Strep-Tactin pull-down of the NUP98-KDM5A fusion protein from human cultured cells

NUP98-KDM5A (also called NUP98-JARID1A) arises from a chromosomal translocation in pediatric acute myeloid leukemia. It links the FG-repeat N-terminus of NUP98 to the C-terminal PHD finger of KDM5A, a histone H3 lysine 4 demethylase. The Strep-tagged fusion was affinity-purified from human cells that express it stably. Parental cells put through the same purification served as the reference.

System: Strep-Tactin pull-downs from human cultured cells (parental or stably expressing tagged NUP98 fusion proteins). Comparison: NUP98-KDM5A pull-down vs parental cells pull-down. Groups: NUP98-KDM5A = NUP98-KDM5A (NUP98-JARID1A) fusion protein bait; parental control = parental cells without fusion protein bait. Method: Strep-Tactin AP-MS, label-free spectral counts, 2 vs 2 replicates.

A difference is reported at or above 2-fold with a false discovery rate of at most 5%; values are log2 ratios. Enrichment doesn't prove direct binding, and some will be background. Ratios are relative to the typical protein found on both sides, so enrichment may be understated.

Of 247 proteins compared, 1 was enriched.

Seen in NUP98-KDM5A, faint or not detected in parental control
gene,replicates_detected
RAE1,2/2

RAE1, which docks onto the GLEBS motif in the NUP98 N-terminus, stands out as the main co-purifying protein, and it was not detected in the parental control.